Membrane fraction proteome of Escherichia coli K-12 MG1655 and Crohn's disease isolate ZvL2 grown on glucose or propionate (rows 1–314 of 1258)

Membranes were prepared from two Escherichia coli strains: the laboratory strain K-12 MG1655 and ZvL2, an adherent-invasive isolate obtained from a patient with Crohn's disease. Each strain was passaged in M9 minimal medium with either glucose or sodium propionate as the carbon source. Passage on propionate makes ZvL2 more adhesive, invasive and able to survive in macrophages, while passage on glucose suppresses these traits. Cells were treated with lysozyme and EDTA and sonicated, and total membranes were pelleted by ultracentrifugation, so inner and outer membranes are both included; this page pools all strains and growth conditions.

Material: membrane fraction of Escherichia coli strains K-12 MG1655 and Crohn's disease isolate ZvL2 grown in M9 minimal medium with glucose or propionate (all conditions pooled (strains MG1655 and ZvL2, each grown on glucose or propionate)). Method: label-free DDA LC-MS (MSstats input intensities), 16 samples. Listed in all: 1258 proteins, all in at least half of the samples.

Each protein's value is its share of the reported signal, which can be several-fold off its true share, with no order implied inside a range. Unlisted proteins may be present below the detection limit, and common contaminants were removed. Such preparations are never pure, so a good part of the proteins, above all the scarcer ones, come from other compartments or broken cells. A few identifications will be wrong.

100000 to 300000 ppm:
gene	accession	name	annotated_in
ompA	P0A910	Outer membrane protein A	cell outer membrane

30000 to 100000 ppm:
gene_name	accession	protein	annotated_in
lpp	P69776	Major outer membrane lipoprotein Lpp	cell outer membrane and secreted

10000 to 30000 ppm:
symbol	accession	description	annotated_in
atpA	P0ABB0	ATP synthase subunit alpha	cell inner membrane
dps	P0ABT2	DNA protection during starvation protein	cytoplasm and nucleoid
fepA	P05825	Ferrienterobactin receptor	cell outer membrane
osmE	P0ADB1	Osmotically-inducible putative lipoprotein OsmE	cell inner membrane
pal	P0A912	Peptidoglycan-associated lipoprotein	cell outer membrane
slyB	P0A905	Outer membrane lipoprotein SlyB	cell outer membrane
tufA/tufB	P0CE47	Elongation factor Tu 1	cytoplasm and cell inner membrane
ydcL	P64451	Uncharacterized lipoprotein YdcL	cell membrane

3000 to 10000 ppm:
gene	protein_id	protein	annotated_in
acrA	P0AE06	Multidrug efflux pump subunit AcrA	cell inner membrane
adhE	P0A9Q7	Bifunctional aldehyde-alcohol dehydrogenase AdhE	
atpD	P0ABB4	ATP synthase subunit beta	cell inner membrane
atpF	P0ABA0	ATP synthase subunit b	cell inner membrane
bamA	P0A940	Outer membrane protein assembly factor BamA	cell outer membrane
bamC	P0A903	Outer membrane protein assembly factor BamC	cell outer membrane
cirA	P17315	Colicin I receptor	cell outer membrane
cydA	P0ABJ9	Cytochrome bd-I ubiquinol oxidase subunit 1	cell inner membrane
cyoB	P0ABI8	Cytochrome bo(3) ubiquinol oxidase subunit 1	cell inner membrane
dacC	P08506	D-alanyl-D-alanine carboxypeptidase DacC	cell inner membrane
elaB	P0AEH5	Protein ElaB	cell inner membrane
fhuA	P06971	Ferrichrome outer membrane transporter/phage receptor	cell outer membrane
fiu	P75780	Catecholate siderophore receptor Fiu	cell outer membrane
flu	P39180	Antigen 43	periplasm and secreted
ftsH	P0AAI3	ATP-dependent zinc metalloprotease FtsH	cell inner membrane
gadC	P63235	Glutamate/gamma-aminobutyrate antiporter	cell inner membrane
gcd	P15877	Quinoprotein glucose dehydrogenase	cell inner membrane
hflK	P0ABC7	Modulator of FtsH protease HflK	cell inner membrane
kbp	P0ADE6	Potassium binding protein Kbp	cytoplasm
lptD	P31554	LPS-assembly protein LptD	cell outer membrane
lptE	P0ADC1	LPS-assembly lipoprotein LptE	cell outer membrane
manX	P69797	PTS system mannose-specific EIIAB component	cytoplasm and cell inner membrane
metQ	P28635	D-methionine-binding lipoprotein MetQ	cell membrane
nagE	P09323	PTS system N-acetylglucosamine-specific EIICBA component	cell inner membrane
ndh	P00393	Type II NADH:quinone oxidoreductase	cell inner membrane
ompC	P06996	Outer membrane porin C	cell outer membrane
ompF	P02931	Outer membrane porin F	cell outer membrane
ompT	P09169	Protease 7	cell outer membrane
pntA	P07001	NAD(P) transhydrogenase subunit alpha	cell inner membrane
pntB	P0AB67	NAD(P) transhydrogenase subunit beta	cell inner membrane
ppiD	P0ADY1	Periplasmic chaperone PpiD	cell inner membrane
ptsG	P69786	PTS system glucose-specific EIICB component	cell inner membrane
rplA	P0A7L0	Large ribosomal subunit protein uL1	
rplB	P60422	Large ribosomal subunit protein uL2	
rplC	P60438	Large ribosomal subunit protein uL3	
rplD	P60723	Large ribosomal subunit protein uL4	
rplE	P62399	Large ribosomal subunit protein uL5	
rplF	P0AG55	Large ribosomal subunit protein uL6	
rplI	P0A7R1	Large ribosomal subunit protein bL9	
rplJ	P0A7J3	Large ribosomal subunit protein uL10	
rplL	P0A7K2	Large ribosomal subunit protein bL12	
rplN	P0ADY3	Large ribosomal subunit protein uL14	
rplO	P02413	Large ribosomal subunit protein uL15	
rpsB	P0A7V0	Small ribosomal subunit protein uS2	
rpsC	P0A7V3	Small ribosomal subunit protein uS3	
rpsD	P0A7V8	Small ribosomal subunit protein uS4	
rpsJ	P0A7R5	Small ribosomal subunit protein uS10	
sdhA	P0AC41	Succinate dehydrogenase flavoprotein subunit	cell inner membrane
sdhB	P07014	Succinate dehydrogenase iron-sulfur subunit	cell inner membrane
skp	P0AEU7	Chaperone protein Skp	periplasm
slp	P37194	Outer membrane protein Slp	cell outer membrane
tolC	P02930	Outer membrane protein TolC	cell outer membrane
yajC	P0ADZ7	Sec translocon accessory complex subunit YajC	cell inner membrane
ybjP	P75818	Uncharacterized lipoprotein YbjP	cell membrane
ydgA	P77804	Protein YdgA	cell inner membrane
ydgH	P76177	Protein YdgH	
yeaG	P0ACY3	Serine/threonine kinase YeaG	cytoplasm
yqjD	P64581	Uncharacterized protein YqjD	cell inner membrane
zapG	P0ADW3	Z-ring associated protein G	cell inner membrane

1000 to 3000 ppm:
gene_name	protein_id	protein_name	annotated_in
aceA	P0A9G6	Isocitrate lyase	
acrB	P31224	Multidrug efflux pump subunit AcrB	cell inner membrane
actP	P32705	Cation/acetate symporter ActP	cell inner membrane
atpG	P0ABA6	ATP synthase gamma chain	cell inner membrane
bamB	P77774	Outer membrane protein assembly factor BamB	cell outer membrane
bamD	P0AC02	Outer membrane protein assembly factor BamD	cell outer membrane
blc	P0A901	Outer membrane lipoprotein Blc	cell outer membrane
copA	Q59385	Copper-exporting P-type ATPase	cell inner membrane and cytoplasm
crp	P0ACJ8	DNA-binding transcriptional dual regulator CRP	
cstA	P15078	Peptide transporter CstA	cell inner membrane
cydB	P0ABK2	Cytochrome bd-I ubiquinol oxidase subunit 2	cell inner membrane
damX	P11557	Cell division protein DamX	cell inner membrane
dcrB	P0AEE1	Inner membrane lipoprotein DcrB	cell membrane
degP	P0C0V0	Periplasmic serine endoprotease DegP	cell inner membrane
dld	P06149	Quinone-dependent D-lactate dehydrogenase	cell inner membrane
dnaK	P0A6Y8	Chaperone protein DnaK	cytoplasm and cell inner membrane
dolP	P64596	Outer membrane lipoprotein DolP	cell outer membrane
eno	P0A6P9	Enolase	cytoplasm and cytoskeleton
entB	P0ADI4	Enterobactin synthase component B	cytoplasm
fadE	Q47146	Acyl-coenzyme A dehydrogenase	
gapA	P0A9B2	Glyceraldehyde-3-phosphate dehydrogenase A	cytoplasm
glgA	P0A6U8	Glycogen synthase	
glnQ	P10346	Glutamine transport ATP-binding protein GlnQ	cell inner membrane
groEL	P0A6F5	Chaperonin GroEL	cytoplasm
hemX	P09127	Protein HemX	cell inner membrane
hemY	P0ACB7	Protein HemY	cell inner membrane
hflC	P0ABC3	Modulator of FtsH protease HflC	cell inner membrane
lolB	P61320	Outer-membrane lipoprotein LolB	cell outer membrane
lpoA	P45464	Penicillin-binding protein activator LpoA	cell outer membrane
lptM	P0ADN6	LPS-assembly lipoprotein LptM	cell outer membrane
manZ	P69805	PTS system mannose-specific EIID component	cell inner membrane
mdoH	P62517	Glucans biosynthesis glucosyltransferase H	cell inner membrane
metE	P25665	5-methyltetrahydropteroyltriglutamate--homocysteine methyltransferase	
minD	P0AEZ3	Septum site-determining protein MinD	cell inner membrane
mlaA	P76506	Intermembrane phospholipid transport system lipoprotein MlaA	cell outer membrane
mrcA	P02918	Penicillin-binding protein 1A	cell inner membrane
mreB	P0A9X4	Cell shape-determining protein MreB	cytoplasm
mscL	P0A742	Large-conductance mechanosensitive channel	cell inner membrane
mscS	P0C0S1	Small-conductance mechanosensitive channel	cell inner membrane
mtlA	P00550	PTS system mannitol-specific EIICBA component	cell inner membrane
nuoC	P33599	NADH-quinone oxidoreductase subunit C/D	cytoplasm and cell inner membrane
nuoG	P33602	NADH-quinone oxidoreductase subunit G	cytoplasm and cell inner membrane
pflB	P09373	Formate acetyltransferase 1	cytoplasm
plsB	P0A7A7	Glycerol-3-phosphate acyltransferase	cell inner membrane
pnp	P05055	Polyribonucleotide nucleotidyltransferase	cytoplasm
rcsF	P69411	Outer membrane lipoprotein RcsF	cell outer membrane
rho	P0AG30	Transcription termination factor Rho	
rodZ	P27434	Cytoskeleton protein RodZ	cell inner membrane
rplK	P0A7J7	Large ribosomal subunit protein uL11	
rplM	P0AA10	Large ribosomal subunit protein uL13	
rplQ	P0AG44	Large ribosomal subunit protein bL17	
rplR	P0C018	Large ribosomal subunit protein uL18	
rplS	P0A7K6	Large ribosomal subunit protein bL19	
rplT	P0A7L3	Large ribosomal subunit protein bL20	
rplV	P61175	Large ribosomal subunit protein uL22	
rplX	P60624	Large ribosomal subunit protein uL24	
rplY	P68919	Large ribosomal subunit protein bL25	
rpmC	P0A7M6	Large ribosomal subunit protein uL29	
rpsE	P0A7W1	Small ribosomal subunit protein uS5	
rpsF	P02358	Small ribosomal subunit protein bS6	
rpsG	P02359	Small ribosomal subunit protein uS7	
rpsH	P0A7W7	Small ribosomal subunit protein uS8	
rpsI	P0A7X3	Small ribosomal subunit protein uS9	
rpsL	P0A7S3	Small ribosomal subunit protein uS12	
rpsM	P0A7S9	Small ribosomal subunit protein uS13	
rpsN	P0AG59	Small ribosomal subunit protein uS14	
secD	P0AG90	Protein translocase subunit SecD	cell inner membrane
secY	P0AGA2	Protein translocase subunit SecY	cell inner membrane
serA	P0A9T0	D-3-phosphoglycerate dehydrogenase	
tcyP	P77529	L-cystine transporter TcyP	cell inner membrane
thrA	P00561	Bifunctional aspartokinase/homoserine dehydrogenase 1	
tolB	P0A855	Tol-Pal system protein TolB	periplasm
tsx	P0A927	Nucleoside-specific channel-forming protein Tsx	cell outer membrane
uspF	P37903	Universal stress protein F	
wzzB	P76372	Chain length determinant protein	cell inner membrane
yaeH	P62768	UPF0325 protein YaeH	
yagU	P0AAA1	Inner membrane protein YagU	cell inner membrane
ybaY	P77717	Uncharacterized lipoprotein YbaY	cell membrane
ybhC	P46130	Putative acyl-CoA thioester hydrolase YbhC	cell outer membrane
yeaY	P0AA91	Uncharacterized lipoprotein YeaY	cell membrane
yedD	P31063	Uncharacterized lipoprotein YedD	cell membrane
yfhM	P76578	Alpha-2-macroglobulin	cell inner membrane
ygaM	P0ADQ7	Uncharacterized protein YgaM	cell inner membrane
ygdI	P65292	Uncharacterized lipoprotein YgdI	cell membrane
ygiM	P0ADT8	Uncharacterized protein YgiM	membrane
yhjG	P37645	AsmA family protein YhjG	cell inner membrane
yiaF	P0ADK0	Uncharacterized protein YiaF	
yidC	P25714	Membrane protein insertase YidC	cell inner membrane
yjeI	P0AF70	Uncharacterized protein YjeI	
yncE	P76116	Uncharacterized protein YncE	
zipA	P77173	Cell division protein ZipA	cell inner membrane

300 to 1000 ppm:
gene_name	accession	name	annotated_in
accA	P0ABD5	Acetyl-coenzyme A carboxylase carboxyl transferase subunit alpha	cytoplasm
accD	P0A9Q5	Acetyl-coenzyme A carboxylase carboxyl transferase subunit beta	cytoplasm
aceE	P0AFG8	Pyruvate dehydrogenase E1 component	
aceF	P06959	Dihydrolipoyllysine-residue acetyltransferase component of pyruvate dehydrogenase complex	
acnB	P36683	Aconitate hydratase B	
acpP	P0A6A8	Acyl carrier protein	cytoplasm
acs	P27550	Acetyl-coenzyme A synthetase	
arcA	P0A9Q1	Aerobic respiration control protein ArcA	cytoplasm
arcB	P0AEC3	Aerobic respiration control sensor protein ArcB	cell inner membrane
asmA	P28249	Protein AsmA	cell inner membrane
atpC	P0A6E6	ATP synthase epsilon chain	cell inner membrane
atpH	P0ABA4	ATP synthase subunit delta	cell inner membrane
bamE	P0A937	Outer membrane protein assembly factor BamE	cell outer membrane
corA	P0ABI4	Magnesium transport protein CorA	cell inner membrane
cpxA	P0AE82	Sensor histidine kinase CpxA	cell inner membrane
crr	P69783	PTS system glucose-specific EIIA component	cytoplasm
cycA	P0AAE0	D-serine/D-alanine/glycine transporter	cell inner membrane
cydC	P23886	Glutathione/L-cysteine transport system ATP-binding/permease protein CydC	cell inner membrane
cyoA	P0ABJ1	Cytochrome bo(3) ubiquinol oxidase subunit 2	cell inner membrane
cysK	P0ABK5	Cysteine synthase A	
dacA	P0AEB2	D-alanyl-D-alanine carboxypeptidase DacA	cell inner membrane
dctA	P0A830	Aerobic C4-dicarboxylate transport protein	cell inner membrane
dgcJ	P76237	Probable diguanylate cyclase DgcJ	cell inner membrane
dnaJ	P08622	Chaperone protein DnaJ	cytoplasm
entF	P11454	Enterobactin synthase component F	cytoplasm
ettA	P0A9W3	Energy-dependent translational throttle protein EttA	cytoplasm
fabB	P0A953	3-oxoacyl-[acyl-carrier-protein] synthase 1	cytoplasm
fadL	P10384	Long-chain fatty acid transport protein	cell outer membrane
fhuE	P16869	Hydroxamate siderophore receptor FhuE	cell outer membrane
fruA	P20966	PTS system fructose-specific EIIB'BC component	cell inner membrane
ftsA	P0ABH0	Cell division protein FtsA	cell inner membrane
ftsE	P0A9R7	Cell division ATP-binding protein FtsE	cell inner membrane
ftsX	P0AC30	Cell division protein FtsX	cell inner membrane
ftsZ	P0A9A6	Cell division protein FtsZ	cytoplasm
fusA	P0A6M8	Elongation factor G	cytoplasm
galF	P0AAB6	UTP--glucose-1-phosphate uridylyltransferase	
gatC	P69831	PTS system galactitol-specific EIIC component	cell inner membrane
gatY	P0C8J6	D-tagatose-1,6-bisphosphate aldolase subunit GatY	
glnP	P0AEQ6	Glutamine transport system permease protein GlnP	cell inner membrane
hisP	P07109	Histidine/lysine/arginine/ornithine transport ATP-binding protein HisP	cell inner membrane
hslJ	P52644	Heat shock protein HslJ	
hslU	P0A6H5	ATP-dependent protease ATPase subunit HslU	cytoplasm
hupA	P0ACF0	DNA-binding protein HU-alpha	cytoplasm and nucleoid
ibpA	P0C054	Small heat shock protein IbpA	cytoplasm
icd	P08200	Isocitrate dehydrogenase [NADP]	
ihfA	P0A6X7	Integration host factor subunit alpha	cytoplasm and nucleoid
ihfB	P0A6Y1	Integration host factor subunit beta	cytoplasm
ilvH	P00894	Acetolactate synthase isozyme 3 small subunit	
ilvI	P00893	Acetolactate synthase isozyme 3 large subunit	
ivy	P0AD59	Inhibitor of vertebrate lysozyme	periplasm
kdsA	P0A715	2-dehydro-3-deoxyphosphooctonate aldolase	cytoplasm
kgtP	P0AEX3	Alpha-ketoglutarate permease	cell inner membrane
lepB	P00803	Signal peptidase I	cell inner membrane
letB	P76272	Lipophilic envelope-spanning tunnel protein B	cell inner membrane
livF	P22731	High-affinity branched-chain amino acid transport ATP-binding protein LivF	
livG	P0A9S7	High-affinity branched-chain amino acid transport ATP-binding protein LivG	
lldD	P33232	L-lactate dehydrogenase	cell inner membrane
loiP	P25894	Metalloprotease LoiP	cell outer membrane
lolD	P75957	Lipoprotein-releasing system ATP-binding protein LolD	cell inner membrane
lpdA	P0A9P0	Dihydrolipoyl dehydrogenase	cytoplasm and cell inner membrane
lpoB	P0AB38	Penicillin-binding protein activator LpoB	cell outer membrane
lptB	P0A9V1	Lipopolysaccharide export system ATP-binding protein LptB	cytoplasm and cell inner membrane
lptF	P0AF98	Lipopolysaccharide export system permease protein LptF	cell inner membrane
lptG	P0ADC6	Lipopolysaccharide export system permease protein LptG	cell inner membrane
mdtE	P37636	Multidrug resistance protein MdtE	cell inner membrane
mdtF	P37637	Multidrug resistance protein MdtF	cell inner membrane
metN	P30750	Methionine import ATP-binding protein MetN	cell inner membrane
mglA	P0AAG8	Galactose/methyl galactoside import ATP-binding protein MglA	cell inner membrane
mlaD	P64604	Intermembrane phospholipid transport system binding protein MlaD	cell inner membrane
mlaF	P63386	Intermembrane phospholipid transport system ATP-binding protein MlaF	cell inner membrane
modC	P09833	Molybdenum import ATP-binding protein ModC	cell inner membrane
msbA	P60752	ATP-dependent lipid A-core flippase	cell inner membrane
mscK	P77338	Mechanosensitive channel MscK	cell inner membrane
murG	P17443	UDP-N-acetylglucosamine--N-acetylmuramyl-(pentapeptide) pyrophosphoryl-undecaprenol N-acetylglucosamine transferase	cell inner membrane
nlpA	P04846	Lipoprotein 28	cell inner membrane
nlpD	P0ADA3	Murein hydrolase activator NlpD	cell inner membrane
nlpE	P40710	Lipoprotein NlpE	cell outer membrane
nuoB	P0AFC7	NADH-quinone oxidoreductase subunit B	cell inner membrane
nuoF	P31979	NADH-quinone oxidoreductase subunit F	
nuoI	P0AFD6	NADH-quinone oxidoreductase subunit I	cell inner membrane
nupC	P0AFF2	Nucleoside permease NupC	cell inner membrane
nusG	P0AFG0	Transcription termination/antitermination protein NusG	
ompX	P0A917	Outer membrane protein X	cell outer membrane
pepA	P68767	Cytosol aminopeptidase	
pliG	P76002	Inhibitor of g-type lysozyme	periplasm
potA	P69874	Spermidine/putrescine import ATP-binding protein PotA	cell inner membrane
potG	P31134	Putrescine transport ATP-binding protein PotG	cell inner membrane
ppsA	P23538	Phosphoenolpyruvate synthase	
pqiB	P43671	Intermembrane transport protein PqiB	cell inner membrane
proP	P0C0L7	Proline/betaine transporter	cell inner membrane
prpB	P77541	2-methylisocitrate lyase	
prpC	P31660	2-methylcitrate synthase	
prpD	P77243	2-methylcitrate dehydratase	
prs	P0A717	Ribose-phosphate pyrophosphokinase	cytoplasm
psd	P0A8K1	Phosphatidylserine decarboxylase proenzyme	cell membrane
pstB	P0AAH0	Phosphate import ATP-binding protein PstB	cell inner membrane
ptsI	P08839	Phosphoenolpyruvate-protein phosphotransferase	cytoplasm
putP	P07117	Sodium/proline symporter	cell inner membrane
pyrD	P0A7E1	Dihydroorotate dehydrogenase (quinone)	cell membrane
qmcA	P0AA53	Protein QmcA	cell inner membrane
rcsD	P39838	Phosphotransferase RcsD	cell inner membrane
recA	P0A7G6	Protein RecA	cytoplasm
rne	P21513	Ribonuclease E	cytoplasm and cell inner membrane
rplP	P0ADY7	Large ribosomal subunit protein uL16	
rplU	P0AG48	Large ribosomal subunit protein bL21	
rplW	P0ADZ0	Large ribosomal subunit protein uL23	
rpmA	P0A7L8	Large ribosomal subunit protein bL27	
rpmB	P0A7M2	Large ribosomal subunit protein bL28	
rpmE	P0A7M9	Large ribosomal subunit protein bL31	
rpmF	P0A7N4	Large ribosomal subunit protein bL32	
rpmG	P0A7N9	Large ribosomal subunit protein bL33	
rpoB	P0A8V2	DNA-directed RNA polymerase subunit beta	
rpsA	P0AG67	Small ribosomal subunit protein bS1	cytoplasm
rpsK	P0A7R9	Small ribosomal subunit protein uS11	
rpsO	P0ADZ4	Small ribosomal subunit protein uS15	
rpsP	P0A7T3	Small ribosomal subunit protein bS16	
rpsQ	P0AG63	Small ribosomal subunit protein uS17	
rpsS	P0A7U3	Small ribosomal subunit protein uS19	
rpsT	P0A7U7	Small ribosomal subunit protein bS20	
rpsU	P68679	Small ribosomal subunit protein bS21	
secE	P0AG96	Protein translocase subunit SecE	cell inner membrane
secF	P0AG93	Protein translocase subunit SecF	cell inner membrane
secG	P0AG99	Protein-export membrane protein SecG	cell inner membrane
selD	P16456	Selenide, water dikinase	
sohB	P0AG14	Probable protease SohB	cell inner membrane
sstT	P0AGE4	Serine/threonine transporter SstT	cell inner membrane
sucB	P0AFG6	Dihydrolipoyllysine-residue succinyltransferase component of 2-oxoglutarate dehydrogenase complex	
sucC	P0A836	Succinate--CoA ligase [ADP-forming] subunit beta	
sucD	P0AGE9	Succinate--CoA ligase [ADP-forming] subunit alpha	
tamB	P39321	Translocation and assembly module subunit TamB	cell inner membrane
thrC	P00934	Threonine synthase	
tolQ	P0ABU9	Tol-Pal system protein TolQ	cell inner membrane
tonB	P02929	Protein TonB	cell inner membrane
trpE	P00895	Anthranilate synthase component 1	
ubiK	Q46868	Ubiquinone biosynthesis accessory factor UbiK	cytoplasm
wzzE	P0AG00	ECA polysaccharide chain length modulation protein	cell inner membrane
yajG	P0ADA5	Uncharacterized lipoprotein YajG	cell membrane
yajO	P77735	1-deoxyxylulose-5-phosphate synthase YajO	
ybhG	P75777	UPF0194 membrane protein YbhG	periplasm
ycfP	P0A8E1	UPF0227 protein YcfP	
ycjF	P0A8R7	UPF0283 membrane protein YcjF	cell inner membrane
yddB	P31827	Uncharacterized protein YddB	cell outer membrane
ydiJ	P77748	D-2-hydroxyglutarate dehydrogenase	
yfcH	P77775	Epimerase family protein YfcH	
yfgM	P76576	Ancillary SecYEG translocon subunit	cell inner membrane
ygdR	P65294	Uncharacterized lipoprotein YgdR	cell membrane
ygeR	Q46798	Uncharacterized lipoprotein YgeR	cell inner membrane
yhiI	P37626	Uncharacterized protein YhiI	
yibN	P0AG27	Uncharacterized protein YibN	
yicH	P31433	AsmA family protein YicH	cell inner membrane
yjcH	P0AF54	Inner membrane protein YjcH	cell inner membrane
ynfB	P76170	UPF0482 protein YnfB	
yqjE	P64585	Inner membrane protein YqjE	cell inner membrane
ytfB	P39310	Cell division protein YtfB	cell inner membrane

Outer membrane proteins lead the list: OmpA, the murein lipoprotein Lpp and the peptidoglycan-associated lipoprotein Pal, followed by the TonB-dependent siderophore receptors FepA, FhuA, CirA and Fiu and the assembly factors BamA and LptD. Inner membrane complexes such as ATP synthase, NAD(P) transhydrogenase and succinate dehydrogenase also rank high. Ribosomal proteins, elongation factor Tu and Dps also appear, as expected for a crude ultracentrifugation pellet that co-sediments ribosomes and some cytoplasmic material.